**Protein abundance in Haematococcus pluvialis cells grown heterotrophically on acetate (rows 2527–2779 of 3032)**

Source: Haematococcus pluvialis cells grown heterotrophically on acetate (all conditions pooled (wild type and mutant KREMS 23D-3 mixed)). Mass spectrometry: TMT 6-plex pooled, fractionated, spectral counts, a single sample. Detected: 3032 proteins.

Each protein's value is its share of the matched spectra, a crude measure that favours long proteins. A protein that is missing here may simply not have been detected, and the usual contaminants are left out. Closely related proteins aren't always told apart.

2527. HaLaN_30045, DDRGK domain-containing protein 1	64 ppm
2528. HaLaN_22620, ABC transporter domain-containing protein	64 ppm
2529. HaLaN_25414, Uncharacterized protein	64 ppm
2530. HaLaN_21436, ARM repeat-containing protein	64 ppm
2531. HaLaN_17148, Aha1_N domain-containing protein	64 ppm
2532. HaLaN_04175, Magnesium-chelatase subunit ChlH, chloroplastic	64 ppm
2533. HaLaN_01390, Hydrolase_4 domain-containing protein	64 ppm
2534. HaLaN_01286, Uncharacterized protein	64 ppm
2535. HaLaN_07107, Dynein axonemal light chain 1	64 ppm
2536. HaLaN_17911, Flap structure-specific endonuclease 1	64 ppm
2537. HaLaN_12741, Chloride channel protein CLC-f	64 ppm
2538. HaLaN_14545, Uncharacterized protein	64 ppm
2539. HaLaN_11433, Rhodanese domain-containing protein	64 ppm
2540. HaLaN_14104, Protein phosphatase 1 regulatory subunit 7	64 ppm
2541. HaLaN_10947, Universal stress	64 ppm
2542. HaLaN_09758, Helicase ATP-binding domain-containing protein	64 ppm
2543. HaLaN_12788, SpoU_sub_bind domain-containing protein	64 ppm
2544. HaLaN_08621, Vacuolar protein sorting-associated protein VTA1	64 ppm
2545. HaLaN_07598, WD_REPEATS_REGION domain-containing protein	64 ppm
2546. HaLaN_00202, Uncharacterized protein	64 ppm
2547. HaLaN_05246, Interferon-induced guanylate-binding protein 1	64 ppm
2548. HaLaN_05089, Inositol polyphosphate multikinase	64 ppm
2549. HaLaN_07220, Carboxypeptidase	64 ppm
2550. HaLaN_04973, Sulfurtransferase	64 ppm
2551. HaLaN_07690, Helicase ATP-binding domain-containing protein	64 ppm
2552. HaLaN_07641, Radial spoke head protein 9 homolog	64 ppm
2553. HaLaN_06490, Histone gene transcript 5' hairpin-binding protein	64 ppm
2554. HaLaN_06153, RRM domain-containing protein	64 ppm
2555. HaLaN_02720, Methionine adenosyltransferase regulatory beta subunit-related	64 ppm
2556. HaLaN_22922, 2-hydroxyacyl-lyase 1	64 ppm
2557. HaLaN_23628, Protein kinase domain-containing protein	64 ppm
2558. HaLaN_26087, C-factor	64 ppm
2559. HaLaN_22490, Mitochondrial ribosomal protein S11	64 ppm
2560. HaLaN_11498, AAA_12 domain-containing protein	64 ppm
2561. HaLaN_11391, Uncharacterized protein	64 ppm
2562. HaLaN_06732, Cysteine desulfurase	64 ppm
2563. HaLaN_10033, Protein kinase domain-containing protein	64 ppm
2564. HaLaN_09036, Ribosomal RNA-processing protein 40	64 ppm
2565. HaLaN_08689, Uncharacterized protein	64 ppm
2566. HaLaN_03986, DUF4206 domain-containing protein	64 ppm
2567. HaLaN_07872, Channelopsin 1	64 ppm
2568. HaLaN_07327, NAD-dependent epimerase/dehydratase	64 ppm
2569. HaLaN_06568, WD_REPEATS_REGION domain-containing protein	64 ppm
2570. HaLaN_06706, Naphthoate synthase	64 ppm
2571. HaLaN_05088, Uncharacterized protein	64 ppm
2572. HaLaN_06178, RRM domain-containing protein	64 ppm
2573. HaLaN_05253, SMC hinge domain-containing protein	64 ppm
2574. HaLaN_03438, Ribosomal L1 domain-containing protein 1	64 ppm
2575. HaLaN_00983, Uncharacterized protein	64 ppm
2576. HaLaN_08525, Zf-NOSIP domain-containing protein	64 ppm
2577. HaLaN_01130, PfkB domain-containing protein	64 ppm
2578. HaLaN_03747, Ubiquitin-conjugating enzyme E2 34	64 ppm
2579. HaLaN_00281, DUF4470 domain-containing protein	64 ppm
2580. HaLaN_03787, PLAT domain-containing protein	64 ppm
2581. HaLaN_08166, Dynein regulatory complex subunit 7 MORN domain-containing protein	64 ppm
2582. HaLaN_10753, Ubiquinol oxidase	64 ppm
2583. HaLaN_12988, Hydantoinase B/oxoprolinase domain-containing protein	64 ppm
2584. HaLaN_12800, Uncharacterized protein	64 ppm
2585. HaLaN_21977, 5,10-methylenetetrahydrofolate dehydrogenase	64 ppm
2586. HaLaN_22343, Proteasome component Ecm29 N-terminal domain-containing protein	64 ppm
2587. HaLaN_22791, ABC transporter domain-containing protein	64 ppm
2588. HaLaN_22034, Uncharacterized protein	64 ppm
2589. HaLaN_20579, Uncharacterized protein	64 ppm
2590. HaLaN_20199, FeThRed_A domain-containing protein	64 ppm
2591. HaLaN_19420, Flagellar associated protein	64 ppm
2592. HaLaN_19715, DNA helicase	64 ppm
2593. HaLaN_19125, Leucine--tRNA ligase	64 ppm
2594. HaLaN_11872, Uncharacterized protein	64 ppm
2595. HaLaN_24385, Uncharacterized protein	64 ppm
2596. HaLaN_14616, TP_methylase domain-containing protein	64 ppm
2597. HaLaN_14153, PCI domain-containing protein	64 ppm
2598. HaLaN_15253, RRF domain-containing protein	64 ppm
2599. HaLaN_15202, ER lumen protein-retaining receptor	64 ppm
2600. HaLaN_14963, Mitochondrial cytochrome c oxidase assembly protein COX11	64 ppm
2601. HaLaN_14399, DNA-directed RNA polymerase	64 ppm
2602. HaLaN_09939, Uncharacterized protein	64 ppm
2603. HaLaN_10111, Uncharacterized protein	64 ppm
2604. HaLaN_09980, Uncharacterized protein	64 ppm
2605. HaLaN_14767, CSD-domain-containing protein	64 ppm
2606. HaLaN_11588, Signal recognition particle 54 kDa protein	64 ppm
2607. HaLaN_27169, Uncharacterized protein	64 ppm
2608. HaLaN_28706, Protein kinase domain-containing protein	64 ppm
2609. HaLaN_00269, Thylakoid associated Ser/Thr-protein kinase stt7	64 ppm
2610. HaLaN_01743, Uncharacterized protein	64 ppm
2611. HaLaN_00409, Uncharacterized protein	64 ppm
2612. HaLaN_00942, Pherophorin domain-containing protein	64 ppm
2613. vde, Violaxanthin de-epoxidase	64 ppm
2614. HaLaN_14407, FAS1 domain-containing protein	64 ppm
2615. HaLaN_23611, TPR_REGION domain-containing protein	64 ppm
2616. HaLaN_25055, NAD(P)-bd_dom domain-containing protein	64 ppm
2617. HaLaN_15423, Glutathione S-transferase	64 ppm
2618. HaLaN_03143, Uncharacterized protein	64 ppm
2619. HaLaN_01416, Nfu_N domain-containing protein	64 ppm
2620. SG3EUKT976594.1, Reverse transcriptase domain-containing protein	64 ppm
2621. HaLaN_02452, Protein-serine/threonine kinase	64 ppm
2622. HaLaN_24515, DNA-directed RNA polymerase	64 ppm
2623. HaLaN_29095, IQ motif and ubiquitin-like domain-containing protein	64 ppm
2624. HaLaN_03853, IFT81_CH domain-containing protein	64 ppm
2625. HaLaN_09615, SKIP_SNW domain-containing protein	64 ppm
2626. HaLaN_15333, Uncharacterized protein	64 ppm
2627. HaLaN_17649, WD-40 repeat-containing protein MSI1	64 ppm
2628. HaLaN_19327, DNA-directed RNA polymerase	64 ppm
2629. HaLaN_22892, Uncharacterized protein	64 ppm
2630. HaLaN_19289, Uncharacterized protein	64 ppm
2631. HaLaN_16540, Protein kinase domain-containing protein	64 ppm
2632. HaLaN_03663, Cyclic nucleotide-binding domain-containing protein	64 ppm
2633. HaLaN_00628, Serine/threonine protein kinase	64 ppm
2634. HaLaN_28507, RanBP2-type domain-containing protein	64 ppm
2635. HaLaN_24950, Uncharacterized protein	64 ppm
2636. HaLaN_13034, Uncharacterized protein	64 ppm
2637. HaLaN_10238, ABM domain-containing protein	64 ppm
2638. HaLaN_02835, Structural maintenance of chromosomes protein	64 ppm
2639. HaLaN_03344, Uncharacterized protein	64 ppm
2640. DGAT2B, Acyltransferase	64 ppm
2641. HaLaN_32093, Uncharacterized protein	64 ppm
2642. HaLaN_21999, Polyribonucleotidenucleotidyltransferase	48 ppm
2643. HaLaN_32428, AAA domain-containing protein	48 ppm
2644. HaLaN_18253, 1-hydroxy-2-methyl-2-(E)-butenyl 4-diphosphate synthase	48 ppm
2645. HaLaN_29395, RRM domain-containing protein	48 ppm
2646. HaLaN_29842, ribose-phosphate diphosphokinase	48 ppm
2647. HaLaN_30553, Alpha-1,4 glucan phosphorylase	48 ppm
2648. HaLaN_31727, Uncharacterized protein	48 ppm
2649. HaLaN_30694, Protein kinase domain-containing protein	48 ppm
2650. HaLaN_31772, Nucleoside diphosphate kinase	48 ppm
2651. HaLaN_31746, Phosphoribosyl pyrophosphate synthetase II	48 ppm
2652. HaLaN_32477, DNA-directed DNA polymerase	48 ppm
2653. A0A2I4KDZ6, Prolycopene isomerase	48 ppm
2654. HaLaN_23556, Heat shock 70kDa protein	48 ppm
2655. HaLaN_32505, Alcohol dehydrogenase-like C-terminal domain-containing protein	48 ppm
2656. HaLaN_33051, Ubiquitin-like modifier-activating enzyme 5	48 ppm
2657. HaLaN_32244, W2 domain-containing protein	48 ppm
2658. HaLaN_33016, Uncharacterized protein	48 ppm
2659. HaLaN_14424, Helicase C-terminal domain-containing protein	48 ppm
2660. HaLaN_18322, Uncharacterized protein	48 ppm
2661. HaLaN_21085, Uncharacterized protein	48 ppm
2662. HaLaN_02202, PAS domain-containing protein	48 ppm
2663. HaLaN_18136, Calcium load-activated calcium channel	48 ppm
2664. HaLaN_13618, ATP-dependent Clp protease ATP-binding subunit, chloroplastic	48 ppm
2665. HaLaN_04625, Formate C-acetyltransferase	48 ppm
2666. HaLaN_20534, WD_REPEATS_REGION domain-containing protein	48 ppm
2667. HaLaN_17420, Uncharacterized protein	48 ppm
2668. HaLaN_01428, DNA-(apurinic or apyrimidinic site) endonuclease	48 ppm
2669. HaLaN_02218, Uncharacterized protein	48 ppm
2670. HaLaN_01691, WD_REPEATS_REGION domain-containing protein	48 ppm
2671. HaLaN_00196, PPIase cyclophilin-type domain-containing protein	48 ppm
2672. HaLaN_00858, Hsp70 escorting protein 2	48 ppm
2673. HaLaN_00315, Uncharacterized protein	48 ppm
2674. HaLaN_25118, Uncharacterized protein	48 ppm
2675. HaLaN_21347, Uncharacterized protein	48 ppm
2676. HaLaN_07499, Proteasome subunit beta	48 ppm
2677. HaLaN_27411, EF-hand domain-containing protein	48 ppm
2678. HaLaN_24463, S1 motif domain-containing protein	48 ppm
2679. HaLaN_25765, tRNA-synt_1 domain-containing protein	48 ppm
2680. HaLaN_20391, RNA helicase	48 ppm
2681. HaLaN_07935, H15 domain-containing protein	48 ppm
2682. HaLaN_21500, Glutaredoxin domain-containing protein	48 ppm
2683. HaLaN_05043, EMC1_C domain-containing protein	48 ppm
2684. HaLaN_04718, GBBH-like_N domain-containing protein	48 ppm
2685. HaLaN_04814, RuvB-like helicase	48 ppm
2686. HaLaN_00668, NFX1-type zinc finger-containing protein 1	48 ppm
2687. HaLaN_15320, Uncharacterized protein	48 ppm
2688. HaLaN_22417, CASP_C domain-containing protein	48 ppm
2689. HaLaN_15365, Uncharacterized protein	48 ppm
2690. HaLaN_12032, Uncharacterized protein	48 ppm
2691. HaLaN_22527, Cilia/flagella specific MOT9	48 ppm
2692. HaLaN_22100, Uncharacterized protein	48 ppm
2693. HaLaN_21027, Prefoldin subunit 3	48 ppm
2694. HaLaN_24417, Adenylate kinase	48 ppm
2695. HaLaN_25831, Uncharacterized protein	48 ppm
2696. HaLaN_20645, Uncharacterized protein	48 ppm
2697. HaLaN_25563, Uncharacterized protein	48 ppm
2698. HaLaN_10092, Large ribosomal subunit protein mL53	48 ppm
2699. HaLaN_14804, Peptidylprolyl isomerase	48 ppm
2700. HaLaN_22407, Uncharacterized protein	48 ppm
2701. HaLaN_00426, BTB domain-containing protein	48 ppm
2702. HaLaN_14366, Endoplasmic reticulum-Golgi intermediate compartment protein 3	48 ppm
2703. HaLaN_16559, WD_REPEATS_REGION domain-containing protein	48 ppm
2704. HaLaN_16830, UDP-N-acetylglucosamine transferase subunit ALG14	48 ppm
2705. HaLaN_22221, Charged multivesicular body protein 2a	48 ppm
2706. HaLaN_25784, WRKY domain-containing protein	48 ppm
2707. HaLaN_21506, DNA helicase	48 ppm
2708. HaLaN_25991, Uncharacterized protein	48 ppm
2709. HaLaN_24568, PINc domain-containing protein	48 ppm
2710. HaLaN_27629, COPIIcoated_ERV domain-containing protein	48 ppm
2711. HaLaN_22432, Uncharacterized protein	48 ppm
2712. HaLaN_22555, Vacuolar protein sorting-associated protein 33	48 ppm
2713. HaLaN_11577, Protein-serine/threonine kinase	48 ppm
2714. HaLaN_11446, Uncharacterized protein	48 ppm
2715. HaLaN_21629, Uncharacterized protein	48 ppm
2716. HaLaN_18594, Uncharacterized protein	48 ppm
2717. HaLaN_19074, Uncharacterized protein	48 ppm
2718. HaLaN_15787, ATP sulfurylase 1	48 ppm
2719. HaLaN_20410, Uncharacterized protein	48 ppm
2720. HaLaN_26078, Uncharacterized protein	48 ppm
2721. HaLaN_22331, AB hydrolase-1 domain-containing protein	48 ppm
2722. HaLaN_25431, Nudix hydrolase domain-containing protein	48 ppm
2723. HaLaN_25375, Rubredoxin-like domain-containing protein	48 ppm
2724. HaLaN_24099, ATPase_AAA_core domain-containing protein	48 ppm
2725. HaLaN_23950, Uncharacterized protein	48 ppm
2726. HaLaN_20254, TPX2 C-terminal domain-containing protein	48 ppm
2727. HaLaN_09932, Brefeldin a-inhibited guanine nucleotide-exchange protein 2-like	48 ppm
2728. HaLaN_01899, Uncharacterized protein	48 ppm
2729. HaLaN_06871, Rhodanese domain-containing protein	48 ppm
2730. HaLaN_03893, Uncharacterized protein	48 ppm
2731. HaLaN_04399, Uncharacterized protein	48 ppm
2732. HaLaN_10918, Glyco_tran_28_C domain-containing protein	48 ppm
2733. HaLaN_11708, N-acetyltransferase domain-containing protein	48 ppm
2734. HaLaN_02584, Dynein heavy chain 7, axonemal	48 ppm
2735. HaLaN_00284, WD_REPEATS_REGION domain-containing protein	48 ppm
2736. HaLaN_14011, Uncharacterized protein	48 ppm
2737. HaLaN_14834, C2 NT-type domain-containing protein	48 ppm
2738. HaLaN_27350, Aminotran_5 domain-containing protein	48 ppm
2739. HaLaN_27592, Pseudouridine-5'-phosphate glycosidase	48 ppm
2740. HaLaN_28751, Uncharacterized protein	48 ppm
2741. HaLaN_29086, Leucine-tRNA ligase, cytoplasmic	48 ppm
2742. HaLaN_29177, Peptidase_S24 domain-containing protein	48 ppm
2743. HaLaN_29479, Uncharacterized protein	48 ppm
2744. HaLaN_29634, K Homology domain-containing protein	48 ppm
2745. HaLaN_15654, PROP1-like PPR domain-containing protein	48 ppm
2746. HaLaN_15497, Plastid ribosomal protein L33	48 ppm
2747. HaLaN_11344, Uncharacterized protein	48 ppm
2748. HaLaN_26132, S1 motif domain-containing protein	48 ppm
2749. HaLaN_13930, CGLD23 protein required for cyt b6 assembly	48 ppm
2750. HaLaN_14673, WD_REPEATS_REGION domain-containing protein	48 ppm
2751. HaLaN_25676, Uncharacterized protein	48 ppm
2752. HaLaN_14448, Hydroxyproline O-arabinosyltransferase-like domain-containing protein	48 ppm
2753. HaLaN_10357, Glycos_transf_1 domain-containing protein	48 ppm
2754. HaLaN_10347, ODA2 protein	48 ppm
2755. HaLaN_10335, C-CAP/cofactor C-like domain-containing protein	48 ppm
2756. HaLaN_10349, DUF815 domain-containing protein	48 ppm
2757. HaLaN_16402, PI3K/PI4K domain-containing protein	48 ppm
2758. HaLaN_26727, Uncharacterized protein	48 ppm
2759. HaLaN_15501, Methionine-tRNA ligase	48 ppm
2760. HaLaN_14046, GST N-terminal domain-containing protein	48 ppm
2761. HaLaN_14182, Tubulin domain-containing protein	48 ppm
2762. HaLaN_17312, Terpene cyclase/mutase family member	48 ppm
2763. HaLaN_20891, DHC_N2 domain-containing protein	48 ppm
2764. HaLaN_15793, DDB1- and CUL4-associated factor 13	48 ppm
2765. HaLaN_11469, Ku domain-containing protein	48 ppm
2766. HaLaN_19668, Uncharacterized protein	48 ppm
2767. HaLaN_14911, Poly(A) polymerase	48 ppm
2768. HaLaN_19244, Uncharacterized protein	48 ppm
2769. HaLaN_15385, AAA_6 domain-containing protein	48 ppm
2770. HaLaN_15164, OB domain-containing protein	48 ppm
2771. HaLaN_14169, Helicase ATP-binding domain-containing protein	48 ppm
2772. HaLaN_14688, Malic enzyme	48 ppm
2773. HaLaN_10163, Nudix hydrolase domain-containing protein	48 ppm
2774. HaLaN_14588, rRNA methyltransferase mitochondrial	48 ppm
2775. HaLaN_17794, Uncharacterized protein	48 ppm
2776. HaLaN_13524, Membrane insertase YidC/Oxa/ALB C-terminal domain-containing protein	48 ppm
2777. HaLaN_13753, S6PP domain-containing protein	48 ppm
2778. HaLaN_16180, DCB domain-containing protein	48 ppm
2779. HaLaN_12666, Uncharacterized protein	48 ppm